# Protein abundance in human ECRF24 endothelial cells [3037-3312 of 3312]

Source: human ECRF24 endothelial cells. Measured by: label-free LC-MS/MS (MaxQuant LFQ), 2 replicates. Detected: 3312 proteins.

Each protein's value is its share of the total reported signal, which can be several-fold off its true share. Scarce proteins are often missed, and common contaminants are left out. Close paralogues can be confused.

| rank | gene name | protein id | name | share (ppm) | seen in |
| --- | --- | --- | --- | --- | --- |
| 3037 | ASH2L | Q9UBL3 | Set1/Ash2 histone methyltransferase complex subunit ASH2 | 3.9 | 1/2 |
| 3038 | WAPL | Q7Z5K2 | Wings apart-like protein homolog | 3.9 | 1/2 |
| 3039 | ZFP91 | Q96JP5 | E3 ubiquitin-protein ligase ZFP91 | 3.9 | 1/2 |
| 3040 | RAB8B | Q92930 | Ras-related protein Rab-8B | 3.8 | 1/2 |
| 3041 | ORMDL3/ORMDL1 | Q8N138 | ORM1-like protein 3 | 3.8 | 1/2 |
| 3042 | VRK2 | Q86Y07 | Serine/threonine-protein kinase VRK2 | 3.8 | 1/2 |
| 3043 | IMP4 | Q96G21 | U3 small nucleolar ribonucleoprotein protein IMP4 | 3.8 | 1/2 |
| 3044 | CNPY3 | Q9BT09 | Protein canopy homolog 3 | 3.8 | 1/2 |
| 3045 | DCAF8 | Q5TAQ9 | DDB1- and CUL4-associated factor 8 | 3.8 | 1/2 |
| 3046 | RRAGC/RRAGD | Q9HB90 | Ras-related GTP-binding protein C | 3.8 | 1/2 |
| 3047 | XRCC4 | Q13426 | DNA repair protein XRCC4 | 3.8 | 1/2 |
| 3048 | GTF2F1 | P35269 | General transcription factor IIF subunit 1 | 3.8 | 1/2 |
| 3049 | NDUFC2/NDUFC2-KCTD14 | O95298 | NADH dehydrogenase [ubiquinone] 1 subunit C2 | 3.8 | 1/2 |
| 3050 | CRNKL1 | Q9BZJ0 | Crooked neck-like protein 1 | 3.8 | 1/2 |
| 3051 | TFIP11 | Q9UBB9 | Tuftelin-interacting protein 11 | 3.7 | 1/2 |
| 3052 | HECTD3 | Q5T447 | E3 ubiquitin-protein ligase HECTD3 | 3.7 | 1/2 |
| 3053 | ERCC3 | P19447 | General transcription and DNA repair factor IIH helicase/translocase subunit XPB | 3.7 | 1/2 |
| 3054 | EHMT1 | Q9H9B1 | Histone-lysine N-methyltransferase EHMT1 | 3.7 | 1/2 |
| 3055 | CCDC88A | Q3V6T2 | Girdin | 3.7 | 1/2 |
| 3056 | MOV10 | Q9HCE1 | Helicase MOV-10 | 3.7 | 1/2 |
| 3057 | CRIPT | Q9P021 | Cysteine-rich PDZ-binding protein | 3.7 | 1/2 |
| 3058 | AATF | Q9NY61 | Protein AATF | 3.7 | 1/2 |
| 3059 | KLHL4 | Q9C0H6 | Kelch-like protein 4 | 3.7 | 1/2 |
| 3060 | PANK4 | Q9NVE7 | 4'-phosphopantetheine phosphatase | 3.7 | 1/2 |
| 3061 | ACACA | Q13085 | Acetyl-CoA carboxylase 1 | 3.7 | 1/2 |
| 3062 | MSTO1 | Q9BUK6 | Protein misato homolog 1 | 3.7 | 1/2 |
| 3063 | CYB5R1 | Q9UHQ9 | NADH-cytochrome b5 reductase 1 | 3.7 | 1/2 |
| 3064 | TBC1D23 | Q9NUY8 | TBC1 domain family member 23 | 3.7 | 1/2 |
| 3065 | COL5A2 | P05997 | Collagen alpha-2(V) chain | 3.7 | 1/2 |
| 3066 | SRFBP1 | Q8NEF9 | Serum response factor-binding protein 1 | 3.7 | 1/2 |
| 3067 | ACAP2 | Q15057 | Arf-GAP with coiled-coil, ANK repeat and PH domain-containing protein 2 | 3.6 | 1/2 |
| 3068 | ATRX | P46100 | Transcriptional regulator ATRX | 3.6 | 1/2 |
| 3069 | FCF1 | Q9Y324 | rRNA-processing protein FCF1 homolog | 3.6 | 1/2 |
| 3070 | ELMO2 | Q96JJ3 | Engulfment and cell motility protein 2 | 3.6 | 1/2 |
| 3071 | C8orf82 | Q6P1X6 | UPF0598 protein C8orf82 | 3.6 | 1/2 |
| 3072 | TCEAL3/TCEAL6/TCEAL5 | Q969E4 | Transcription elongation factor A protein-like 3 | 3.6 | 1/2 |
| 3073 | DAXX | Q9UER7 | Death domain-associated protein 6 | 3.6 | 1/2 |
| 3074 | ZFAND6 | Q6FIF0 | AN1-type zinc finger protein 6 | 3.6 | 1/2 |
| 3075 | NELFB | Q8WX92 | Negative elongation factor B | 3.6 | 1/2 |
| 3076 | RPTOR | Q8N122 | Regulatory-associated protein of mTOR | 3.6 | 1/2 |
| 3077 | SNRNP27 | Q8WVK2 | U4/U6.U5 small nuclear ribonucleoprotein 27 kDa protein | 3.6 | 1/2 |
| 3078 | FOSL1 | P15407 | Fos-related antigen 1 | 3.6 | 1/2 |
| 3079 | CDS2 | O95674 | Phosphatidate cytidylyltransferase 2 | 3.6 | 1/2 |
| 3080 | NDC1 | Q9BTX1 | Nucleoporin NDC1 | 3.5 | 1/2 |
| 3081 | GTF2E1 | P29083 | General transcription factor IIE subunit 1 | 3.5 | 1/2 |
| 3082 | NRGN | Q92686 | Neurogranin | 3.5 | 1/2 |
| 3083 | LARP7 | Q4G0J3 | La-related protein 7 | 3.5 | 1/2 |
| 3084 | BRAP | Q7Z569 | BRCA1-associated protein | 3.5 | 1/2 |
| 3085 | TANC1 | Q9C0D5 | Protein TANC1 | 3.5 | 1/2 |
| 3086 | ID1 | P41134 | DNA-binding protein inhibitor ID-1 | 3.5 | 1/2 |
| 3087 | TMEM209 | Q96SK2 | Transmembrane protein 209 | 3.5 | 1/2 |
| 3088 | HTT | P42858 | Huntingtin | 3.5 | 1/2 |
| 3089 | LEMD2 | Q8NC56 | LEM domain-containing protein 2 | 3.5 | 1/2 |
| 3090 | SYNJ2BP | P57105 | Synaptojanin-2-binding protein | 3.5 | 1/2 |
| 3091 | VPS39 | Q96JC1 | Vam6/Vps39-like protein | 3.5 | 1/2 |
| 3092 | GIMAP8 | Q8ND71 | GTPase IMAP family member 8 | 3.5 | 1/2 |
| 3093 | CASP7 | P55210 | Caspase-7 | 3.5 | 1/2 |
| 3094 | HPF1 | Q9NWY4 | Histone PARylation factor 1 | 3.5 | 1/2 |
| 3095 | COG4 | Q9H9E3 | Conserved oligomeric Golgi complex subunit 4 | 3.5 | 1/2 |
| 3096 | ANKLE2 | Q86XL3 | Ankyrin repeat and LEM domain-containing protein 2 | 3.5 | 1/2 |
| 3097 | P3H3 | Q8IVL6 | Prolyl 3-hydroxylase 3 | 3.4 | 1/2 |
| 3098 | TMA7 | Q9Y2S6 | Translation machinery-associated protein 7 | 3.4 | 1/2 |
| 3099 | UBFD1 | O14562 | Ubiquitin domain-containing protein UBFD1 | 3.4 | 1/2 |
| 3100 | TRIM32 | Q13049 | E3 ubiquitin-protein ligase TRIM32 | 3.4 | 1/2 |
| 3101 | NME4 | O00746 | Nucleoside diphosphate kinase, mitochondrial | 3.4 | 1/2 |
| 3102 | LIN28B | Q6ZN17 | Protein lin-28 homolog B | 3.4 | 1/2 |
| 3103 | PRKAB1 | Q9Y478 | 5'-AMP-activated protein kinase subunit beta-1 | 3.4 | 1/2 |
| 3104 | MPP1 | Q00013 | 55 kDa erythrocyte membrane protein | 3.4 | 1/2 |
| 3105 | CALCRL | Q16602 | Calcitonin gene-related peptide type 1 receptor | 3.4 | 1/2 |
| 3106 | PNKP | Q96T60 | Bifunctional polynucleotide phosphatase/kinase | 3.4 | 1/2 |
| 3107 | LRRFIP2 | Q9Y608 | Leucine-rich repeat flightless-interacting protein 2 | 3.4 | 1/2 |
| 3108 | DCTN5 | Q9BTE1 | Dynactin subunit 5 | 3.4 | 1/2 |
| 3109 | DTX3L | Q8TDB6 | E3 ubiquitin-protein ligase DTX3L | 3.3 | 1/2 |
| 3110 | ARHGEF10 | O15013 | Rho guanine nucleotide exchange factor 10 | 3.3 | 1/2 |
| 3111 | RPRD1A | Q96P16 | Regulation of nuclear pre-mRNA domain-containing protein 1A | 3.3 | 1/2 |
| 3112 | CDC23 | Q9UJX2 | Cell division cycle protein 23 homolog | 3.3 | 1/2 |
| 3113 | ARHGAP24 | Q8N264 | Rho GTPase-activating protein 24 | 3.3 | 1/2 |
| 3114 | UBL7 | Q96S82 | Ubiquitin-like protein 7 | 3.3 | 1/2 |
| 3115 | VCPIP1 | Q96JH7 | Deubiquitinating protein VCPIP1 | 3.3 | 1/2 |
| 3116 | BGN | P21810 | Biglycan | 3.3 | 1/2 |
| 3117 | PGM2L1 | Q6PCE3 | Glucose 1,6-bisphosphate synthase | 3.3 | 1/2 |
| 3118 | PRKAR2B | P31323 | cAMP-dependent protein kinase type II-beta regulatory subunit | 3.2 | 1/2 |
| 3119 | AGMAT | Q9BSE5 | Guanidino acid hydrolase, mitochondrial | 3.2 | 1/2 |
| 3120 | BCKDHB | P21953 | 2-oxoisovalerate dehydrogenase subunit beta, mitochondrial | 3.2 | 1/2 |
| 3121 | R3HCC1L | Q7Z5L2 | Coiled-coil domain-containing protein R3HCC1L | 3.2 | 1/2 |
| 3122 | METTL16 | Q86W50 | RNA N(6)-adenosine-methyltransferase METTL16 | 3.2 | 1/2 |
| 3123 | GPATCH8/ZNF804A/ZNF804B | Q9UKJ3 | G patch domain-containing protein 8 | 3.2 | 1/2 |
| 3124 | ZC3H13 | Q5T200 | Zinc finger CCCH domain-containing protein 13 | 3.2 | 1/2 |
| 3125 | PTPRB | P23467 | Receptor-type tyrosine-protein phosphatase beta | 3.2 | 1/2 |
| 3126 | MAP3K7 | O43318 | Mitogen-activated protein kinase kinase kinase 7 | 3.2 | 1/2 |
| 3127 | COMMD1 | Q8N668 | COMM domain-containing protein 1 | 3.2 | 1/2 |
| 3128 | GTF2H2C/GTF2H2 | Q6P1K8 | General transcription factor IIH subunit 2-like protein | 3.2 | 1/2 |
| 3129 | IFT27 | Q9BW83 | Intraflagellar transport protein 27 homolog | 3.1 | 1/2 |
| 3130 | RSF1 | Q96T23 | Remodeling and spacing factor 1 | 3.1 | 1/2 |
| 3131 | LRRC8C | Q8TDW0 | Volume-regulated anion channel subunit LRRC8C | 3.1 | 1/2 |
| 3132 | ARHGEF7 | Q14155 | Rho guanine nucleotide exchange factor 7 | 3.1 | 1/2 |
| 3133 | MGME1 | Q9BQP7 | Mitochondrial genome maintenance exonuclease 1 | 3.1 | 1/2 |
| 3134 | VIRMA | Q69YN4 | Protein virilizer homolog | 3.1 | 1/2 |
| 3135 | CCNK | O75909 | Cyclin-K | 3.1 | 1/2 |
| 3136 | CDKAL1 | Q5VV42 | Threonylcarbamoyladenosine tRNA methylthiotransferase | 3.1 | 1/2 |
| 3137 | VPS51 | Q9UID3 | Vacuolar protein sorting-associated protein 51 homolog | 3.1 | 1/2 |
| 3138 | TOR1B | O14657 | Torsin-1B | 3.1 | 1/2 |
| 3139 | HEATR5B | Q9P2D3 | HEAT repeat-containing protein 5B | 3.1 | 1/2 |
| 3140 | NUF2 | Q9BZD4 | Kinetochore protein Nuf2 | 3.1 | 1/2 |
| 3141 | LCAT | P04180 | Phosphatidylcholine-sterol acyltransferase | 3.1 | 1/2 |
| 3142 | HGFAC | Q04756 | Hepatocyte growth factor activator serine protease | 3.1 | 1/2 |
| 3143 | ALDH1A2 | O94788 | Retinal dehydrogenase 2 | 3.1 | 1/2 |
| 3144 | FTH1 | P02794 | Ferritin heavy chain | 3 | 1/2 |
| 3145 | CWC22 | Q9HCG8 | Pre-mRNA-splicing factor CWC22 homolog | 3 | 1/2 |
| 3146 | RSRC2 | Q7L4I2 | Arginine/serine-rich coiled-coil protein 2 | 3 | 1/2 |
| 3147 | MON2 | Q7Z3U7 | Protein MON2 homolog | 3 | 1/2 |
| 3148 | TUBGCP2 | Q9BSJ2 | Gamma-tubulin complex component 2 | 3 | 1/2 |
| 3149 | ARRB2 | P32121 | Beta-arrestin-2 | 3 | 1/2 |
| 3150 | SUN2 | Q9UH99 | SUN domain-containing protein 2 | 3 | 1/2 |
| 3151 | PYROXD1 | Q8WU10 | Pyridine nucleotide-disulfide oxidoreductase domain-containing protein 1 | 3 | 1/2 |
| 3152 | ARMC9 | Q7Z3E5 | LisH domain-containing protein ARMC9 | 3 | 1/2 |
| 3153 | ARMCX3 | Q9UH62 | Armadillo repeat-containing X-linked protein 3 | 3 | 1/2 |
| 3154 | ARPIN/AP3S2 | Q7Z6K5 | Arpin | 3 | 1/2 |
| 3155 | TOE1 | Q96GM8 | Target of EGR1 protein 1 | 3 | 1/2 |
| 3156 | UBQLN2 | Q9UHD9 | Ubiquilin-2 | 3 | 1/2 |
| 3157 | RACGAP1 | Q9H0H5 | Rac GTPase-activating protein 1 | 2.9 | 1/2 |
| 3158 | NSL1 | Q96IY1 | Kinetochore-associated protein NSL1 homolog | 2.9 | 1/2 |
| 3159 | NCR3LG1 | Q68D85 | Natural cytotoxicity triggering receptor 3 ligand 1 | 2.9 | 1/2 |
| 3160 | LDAH | Q9H6V9 | Lipid droplet-associated hydrolase | 2.9 | 1/2 |
| 3161 | TBC1D9B | Q66K14 | TBC1 domain family member 9B | 2.9 | 1/2 |
| 3162 | COL8A1 | P27658 | Collagen alpha-1(VIII) chain | 2.9 | 1/2 |
| 3163 | ZGPAT | Q8N5A5 | Zinc finger CCCH-type with G patch domain-containing protein | 2.9 | 1/2 |
| 3164 | PLCB3 | Q01970 | 1-phosphatidylinositol 4,5-bisphosphate phosphodiesterase beta-3 | 2.8 | 1/2 |
| 3165 | PPP1R11 | O60927 | E3 ubiquitin-protein ligase PPP1R11 | 2.8 | 1/2 |
| 3166 | TCEAL4/TCEAL2 | Q96EI5 | Transcription elongation factor A protein-like 4 | 2.8 | 1/2 |
| 3167 | SPNS1 | Q9H2V7 | Protein spinster homolog 1 | 2.8 | 1/2 |
| 3168 | GADD45GIP1 | Q8TAE8 | Large ribosomal subunit protein mL64 | 2.8 | 1/2 |
| 3169 | TRIOBP | Q9H2D6 | TRIO and F-actin-binding protein | 2.8 | 1/2 |
| 3170 | GNA13 | Q14344 | Guanine nucleotide-binding protein subunit alpha-13 | 2.8 | 1/2 |
| 3171 | VPS37B | Q9H9H4 | Vacuolar protein sorting-associated protein 37B | 2.8 | 1/2 |
| 3172 | VAV2 | P52735 | Guanine nucleotide exchange factor VAV2 | 2.8 | 1/2 |
| 3173 | ATP6AP2 | O75787 | Renin receptor | 2.8 | 1/2 |
| 3174 | SEL1L | Q9UBV2 | Protein sel-1 homolog 1 | 2.8 | 1/2 |
| 3175 | CAMSAP2 | Q08AD1 | Calmodulin-regulated spectrin-associated protein 2 | 2.7 | 1/2 |
| 3176 | MBD3 | O95983 | Methyl-CpG-binding domain protein 3 | 2.7 | 1/2 |
| 3177 | SPECC1 | Q5M775 | Cytospin-B | 2.7 | 1/2 |
| 3178 | HLA-E | P13747 | HLA class I histocompatibility antigen, alpha chain E | 2.7 | 1/2 |
| 3179 | FLI1 | Q01543 | Friend leukemia integration 1 transcription factor | 2.7 | 1/2 |
| 3180 | DDX51 | Q8N8A6 | ATP-dependent RNA helicase DDX51 | 2.7 | 1/2 |
| 3181 | LENG8 | Q96PV6 | Leukocyte receptor cluster member 8 | 2.7 | 1/2 |
| 3182 | ZNF384 | Q8TF68 | Zinc finger protein 384 | 2.7 | 1/2 |
| 3183 | IGF2 | P01344 | Insulin-like growth factor 2 | 2.7 | 1/2 |
| 3184 | COMMD7 | Q86VX2 | COMM domain-containing protein 7 | 2.6 | 1/2 |
| 3185 | RBM33 | Q96EV2 | RNA-binding protein 33 | 2.6 | 1/2 |
| 3186 | PGGT1B | P53609 | Geranylgeranyl transferase type-1 subunit beta | 2.6 | 1/2 |
| 3187 | FSTL1 | Q12841 | Follistatin-related protein 1 | 2.6 | 1/2 |
| 3188 | PDCD4 | Q53EL6 | Programmed cell death protein 4 | 2.6 | 1/2 |
| 3189 | HERC5 | Q9UII4 | E3 ISG15--protein ligase HERC5 | 2.6 | 1/2 |
| 3190 | ANAPC5 | Q9UJX4 | Anaphase-promoting complex subunit 5 | 2.6 | 1/2 |
| 3191 | GTF2H4 | Q92759 | General transcription factor IIH subunit 4 | 2.6 | 1/2 |
| 3192 | ADGRG6 | Q86SQ4 | Adhesion G-protein coupled receptor G6 | 2.6 | 1/2 |
| 3193 | RHOC | P08134 | Rho-related GTP-binding protein RhoC | 2.6 | 1/2 |
| 3194 | ARHGEF15 | O94989 | Rho guanine nucleotide exchange factor 15 | 2.5 | 1/2 |
| 3195 | KIAA2013 | Q8IYS2 | Uncharacterized protein KIAA2013 | 2.5 | 1/2 |
| 3196 | USP4 | Q13107 | Ubiquitin carboxyl-terminal hydrolase 4 | 2.5 | 1/2 |
| 3197 | KDM2A | Q9Y2K7 | Lysine-specific demethylase 2A | 2.5 | 1/2 |
| 3198 | FRYL | O94915 | Protein furry homolog-like | 2.5 | 1/2 |
| 3199 | SHTN1 | A0MZ66 | Shootin-1 | 2.5 | 1/2 |
| 3200 | PREPL | Q4J6C6 | Prolyl endopeptidase-like | 2.5 | 1/2 |
| 3201 | DLGAP5 | Q15398 | Disks large-associated protein 5 | 2.4 | 1/2 |
| 3202 | SUMF1 | Q8NBK3 | Formylglycine-generating enzyme | 2.4 | 1/2 |
| 3203 | MED11 | Q9P086 | Mediator of RNA polymerase II transcription subunit 11 | 2.4 | 1/2 |
| 3204 | STAT2 | P52630 | Signal transducer and activator of transcription 2 | 2.4 | 1/2 |
| 3205 | NSD3 | Q9BZ95 | Histone-lysine N-methyltransferase NSD3 | 2.3 | 1/2 |
| 3206 | CHAF1A | Q13111 | Chromatin assembly factor 1 subunit A | 2.3 | 1/2 |
| 3207 | AAMDC | Q9H7C9 | Mth938 domain-containing protein | 2.3 | 1/2 |
| 3208 | TENT4B | Q8NDF8 | Terminal nucleotidyltransferase 4B | 2.3 | 1/2 |
| 3209 | AURKA | O14965 | Aurora kinase A | 2.3 | 1/2 |
| 3210 | HDHD2 | Q9H0R4 | Haloacid dehalogenase-like hydrolase domain-containing protein 2 | 2.3 | 1/2 |
| 3211 | NFATC2IP | Q8NCF5 | NFATC2-interacting protein | 2.3 | 1/2 |
| 3212 | SMURF2 | Q9HAU4 | E3 ubiquitin-protein ligase SMURF2 | 2.3 | 1/2 |
| 3213 | SBNO1/SBNO2 | A3KN83 | Protein strawberry notch homolog 1 | 2.3 | 1/2 |
| 3214 | MECP2 | P51608 | Methyl-CpG-binding protein 2 | 2.2 | 1/2 |
| 3215 | CEP131 | Q9UPN4 | Centrosomal protein of 131 kDa | 2.2 | 1/2 |
| 3216 | LEMD3 | Q9Y2U8 | Inner nuclear membrane protein Man1 | 2.1 | 1/2 |
| 3217 | CC2D1B | Q5T0F9 | Coiled-coil and C2 domain-containing protein 1B | 2.1 | 1/2 |
| 3218 | RPS6KA4 | O75676 | Ribosomal protein S6 kinase alpha-4 | 2.1 | 1/2 |
| 3219 | MFN2 | O95140 | Mitofusin-2 | 2.1 | 1/2 |
| 3220 | NEDD1 | Q8NHV4 | Protein NEDD1 | 2 | 1/2 |
| 3221 | NUB1 | Q9Y5A7 | NEDD8 ultimate buster 1 | 2 | 1/2 |
| 3222 | NBAS | A2RRP1 | NBAS subunit of NRZ tethering complex | 2 | 1/2 |
| 3223 | CHUK | O15111 | Inhibitor of nuclear factor kappa-B kinase subunit alpha | 2 | 1/2 |
| 3224 | ATG13 | O75143 | Autophagy-related protein 13 | 2 | 1/2 |
| 3225 | SYTL4 | Q96C24 | Synaptotagmin-like protein 4 | 2 | 1/2 |
| 3226 | MIF4GD | A9UHW6 | MIF4G domain-containing protein | 2 | 1/2 |
| 3227 | ZNF787 | Q6DD87 | Zinc finger protein 787 | 2 | 1/2 |
| 3228 | SCAF1 | Q9H7N4 | Splicing factor, arginine/serine-rich 19 | 2 | 1/2 |
| 3229 | COLEC12 | Q5KU26 | Collectin-12 | 2 | 1/2 |
| 3230 | CLCC1 | Q96S66 | Chloride channel CLIC-like protein 1 | 2 | 1/2 |
| 3231 | MORF4L2 | Q15014 | Mortality factor 4-like protein 2 | 2 | 1/2 |
| 3232 | RNF25 | Q96BH1 | E3 ubiquitin-protein ligase RNF25 | 1.9 | 1/2 |
| 3233 | PARD3 | Q8TEW0 | Partitioning defective 3 homolog | 1.9 | 1/2 |
| 3234 | ZFAND5 | O76080 | AN1-type zinc finger protein 5 | 1.9 | 1/2 |
| 3235 | RPP25L | Q8N5L8 | Ribonuclease P protein subunit p25-like protein | 1.9 | 1/2 |
| 3236 | CCDC22 | O60826 | Coiled-coil domain-containing protein 22 | 1.9 | 1/2 |
| 3237 | CLEC14A | Q86T13 | C-type lectin domain family 14 member A | 1.9 | 1/2 |
| 3238 | EIF4G3 | O43432 | Eukaryotic translation initiation factor 4 gamma 3 | 1.9 | 1/2 |
| 3239 | PRPF18 | Q99633 | Pre-mRNA-splicing factor 18 | 1.9 | 1/2 |
| 3240 | TMEM230 | Q96A57 | Transmembrane protein 230 | 1.9 | 1/2 |
| 3241 | TTC17 | Q96AE7 | Tetratricopeptide repeat protein 17 | 1.9 | 1/2 |
| 3242 | TMEM222 | Q9H0R3 | Transmembrane protein 222 | 1.8 | 1/2 |
| 3243 | NOC3L | Q8WTT2 | Nucleolar complex protein 3 homolog | 1.8 | 1/2 |
| 3244 | CBL | P22681 | E3 ubiquitin-protein ligase CBL | 1.8 | 1/2 |
| 3245 | BRD8 | Q9H0E9 | Bromodomain-containing protein 8 | 1.8 | 1/2 |
| 3246 | GALNS | P34059 | N-acetylgalactosamine-6-sulfatase | 1.8 | 1/2 |
| 3247 | ANKS1A | Q92625 | Ankyrin repeat and SAM domain-containing protein 1A | 1.8 | 1/2 |
| 3248 | TMEM65 | Q6PI78 | Transmembrane protein 65 | 1.8 | 1/2 |
| 3249 | TMEM70 | Q9BUB7 | Transmembrane protein 70, mitochondrial | 1.7 | 1/2 |
| 3250 | ZDHHC13 | Q8IUH4 | Palmitoyltransferase ZDHHC13 | 1.7 | 1/2 |
| 3251 | PIEZO1 | Q92508 | Piezo-type mechanosensitive ion channel component 1 | 1.7 | 1/2 |
| 3252 | TPRG1L | Q5T0D9 | Tumor protein p63-regulated gene 1-like protein | 1.6 | 1/2 |
| 3253 | TBC1D2B | Q9UPU7 | TBC1 domain family member 2B | 1.6 | 1/2 |
| 3254 | RNF5 | Q99942 | E3 ubiquitin-protein ligase RNF5 | 1.6 | 1/2 |
| 3255 | TTI2 | Q6NXR4 | TELO2-interacting protein 2 | 1.6 | 1/2 |
| 3256 | SP3 | Q02447 | Transcription factor Sp3 | 1.6 | 1/2 |
| 3257 | ARR3 | P36575 | Arrestin-C | 1.6 | 1/2 |
| 3258 | ALKBH5 | Q6P6C2 | RNA demethylase ALKBH5 | 1.6 | 1/2 |
| 3259 | CCDC9 | Q9Y3X0 | Coiled-coil domain-containing protein 9 | 1.5 | 1/2 |
| 3260 | ATG101 | Q9BSB4 | Autophagy-related protein 101 | 1.5 | 1/2 |
| 3261 | NAGA | P17050 | Alpha-N-acetylgalactosaminidase | 1.5 | 1/2 |
| 3262 | TRAF2 | Q12933 | TNF receptor-associated factor 2 | 1.5 | 1/2 |
| 3263 | CHAMP1 | Q96JM3 | Chromosome alignment-maintaining phosphoprotein 1 | 1.5 | 1/2 |
| 3264 | ORC5 | O43913 | Origin recognition complex subunit 5 | 1.5 | 1/2 |
| 3265 | TMEM256 | Q8N2U0 | Transmembrane protein 256 | 1.4 | 1/2 |
| 3266 | HAUS3 | Q68CZ6 | HAUS augmin-like complex subunit 3 | 1.4 | 1/2 |
| 3267 | DDHD2 | O94830 | Triacylglycerol hydrolase DDHD2 | 1.4 | 1/2 |
| 3268 | TSC2 | P49815 | Tuberin | 1.4 | 1/2 |
| 3269 | DOCK6 | Q96HP0 | Dedicator of cytokinesis protein 6 | 1.4 | 1/2 |
| 3270 | MT-ND4 | P03905 | NADH-ubiquinone oxidoreductase chain 4 | 1.3 | 1/2 |
| 3271 | RICTOR | Q6R327 | Rapamycin-insensitive companion of mTOR | 1.3 | 1/2 |
| 3272 | H1-3 | P16402 | Histone H1.3 | 1.3 | 1/2 |
| 3273 | AP5Z1 | O43299 | AP-5 complex subunit zeta-1 | 1.3 | 1/2 |
| 3274 | DPH1 | Q9BZG8 | 2-(3-amino-3-carboxypropyl)histidine synthase subunit 1 | 1.3 | 1/2 |
| 3275 | STX3 | Q13277 | Syntaxin-3 | 1.3 | 1/2 |
| 3276 | MTMR9 | Q96QG7 | Myotubularin-related protein 9 | 1.2 | 1/2 |
| 3277 | CLASRP | Q8N2M8 | CLK4-associating serine/arginine rich protein | 1.2 | 1/2 |
| 3278 | GPR143 | P51810 | G-protein coupled receptor 143 | 1.2 | 1/2 |
| 3279 | DUS2 | Q9NX74 | tRNA-dihydrouridine(20) synthase [NAD(P)+]-like | 1.2 | 1/2 |
| 3280 | LY6K | Q17RY6 | Lymphocyte antigen 6K | 1.2 | 1/2 |
| 3281 | NAV1 | Q8NEY1 | Neuron navigator 1 | 1.2 | 1/2 |
| 3282 | INPP5K | Q9BT40 | Inositol polyphosphate 5-phosphatase K | 1.1 | 1/2 |
| 3283 | TUSC1 | Q2TAM9 | Tumor suppressor candidate gene 1 protein | 1.1 | 1/2 |
| 3284 | BCS1L | Q9Y276 | Mitochondrial chaperone BCS1 | 1.1 | 1/2 |
| 3285 | ITPR2 | Q14571 | Inositol 1,4,5-trisphosphate-gated calcium channel ITPR2 | 1.1 | 1/2 |
| 3286 | FASTKD5 | Q7L8L6 | FAST kinase domain-containing protein 5, mitochondrial | 1 | 1/2 |
| 3287 | TTYH3 | Q9C0H2 | Protein tweety homolog 3 | 1 | 1/2 |
| 3288 | MEF2D | Q14814 | Myocyte-specific enhancer factor 2D | 1 | 1/2 |
| 3289 | KCTD10/SGK2/TNFAIP1/… | Q9H3F6 | BTB/POZ domain-containing adapter for CUL3-mediated RhoA degradation protein 3 | 0.98 | 1/2 |
| 3290 | C1orf226 | A1L170 | Uncharacterized protein C1orf226 | 0.92 | 1/2 |
| 3291 | PSEN2/PSEN1 | P49810 | Presenilin-2 | 0.91 | 1/2 |
| 3292 | UXT | Q9UBK9 | Protein UXT | 0.89 | 1/2 |
| 3293 | ATP6V0A2 | Q9Y487 | V-type proton ATPase 116 kDa subunit a 2 | 0.88 | 1/2 |
| 3294 | MAEA | Q7L5Y9 | E3 ubiquitin-protein transferase MAEA | 0.87 | 1/2 |
| 3295 | CDKN2AIPNL | Q96HQ2 | CDKN2AIP N-terminal-like protein | 0.86 | 1/2 |
| 3296 | SEMA6B | Q9H3T3 | Semaphorin-6B | 0.84 | 1/2 |
| 3297 | MAP4K2 | Q12851 | Mitogen-activated protein kinase kinase kinase kinase 2 | 0.83 | 1/2 |
| 3298 | EML1 | O00423 | Echinoderm microtubule-associated protein-like 1 | 0.81 | 1/2 |
| 3299 | RFX5 | P48382 | DNA-binding protein RFX5 | 0.73 | 1/2 |
| 3300 | TRAPPC8 | Q9Y2L5 | Trafficking protein particle complex subunit 8 | 0.68 | 1/2 |
| 3301 | ITPRIP | Q8IWB1 | Inositol 1,4,5-trisphosphate receptor-interacting protein | 0.66 | 1/2 |
| 3302 | CAMSAP1 | Q5T5Y3 | Calmodulin-regulated spectrin-associated protein 1 | 0.66 | 1/2 |
| 3303 | PRKD2 | Q9BZL6 | Serine/threonine-protein kinase D2 | 0.59 | 1/2 |
| 3304 | APBB2 | Q92870 | Amyloid beta precursor protein binding family B member 2 | 0.59 | 1/2 |
| 3305 | GBP2 | P32456 | Guanylate-binding protein 2 | 0.56 | 1/2 |
| 3306 | RARS2 | Q5T160 | Probable arginine--tRNA ligase, mitochondrial | 0.52 | 1/2 |
| 3307 | PEX16 | Q9Y5Y5 | Peroxisomal membrane protein PEX16 | 0.44 | 1/2 |
| 3308 | CRELD1 | Q96HD1 | Protein disulfide isomerase CRELD1 | 0.4 | 1/2 |
| 3309 | CNOT6L | Q96LI5 | CCR4-NOT transcription complex subunit 6-like | 0.36 | 1/2 |
| 3310 | SMG1 | Q96Q15 | Serine/threonine-protein kinase SMG1 | 0.35 | 1/2 |
| 3311 | SPIRE1 | Q08AE8 | Protein spire homolog 1 | 0.33 | 1/2 |
| 3312 | CXXC1 | Q9P0U4 | CXXC-type zinc finger protein 1 | 0.31 | 1/2 |